**Canis lupus HEPH (Hephaestin)**

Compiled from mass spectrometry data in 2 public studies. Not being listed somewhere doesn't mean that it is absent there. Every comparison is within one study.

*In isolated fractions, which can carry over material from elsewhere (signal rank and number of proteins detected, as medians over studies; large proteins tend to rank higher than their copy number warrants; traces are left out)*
- ileum, mucus [#870 of 3100 (1 study)]
- proximal colon, mucus [#880 of 3200 (1 study)]
- duodenum, mucus [#980 of 3300 (1 study)]
- distal colon, mucus [#1000 of 3600 (1 study)]

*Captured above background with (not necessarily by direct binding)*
- claudin 1 pull-down vs GFP alone — anti-GFP pull-downs from MDCK-C7 cells expressing tagged human claudins or GFP — quantified only in Claudin 1 (n=4)
- claudin 15 pull-down vs GFP alone — anti-GFP pull-downs from MDCK-C7 cells expressing tagged human claudins or GFP — 4.5× (n=4)
- claudin 18.2 pull-down vs GFP alone — anti-GFP pull-downs from MDCK-C7 cells expressing tagged human claudins or GFP — 2.7× (n=4)
- claudin 5 pull-down vs GFP alone — anti-GFP pull-downs from MDCK-C7 cells expressing tagged human claudins or GFP — 2.4× (n=4)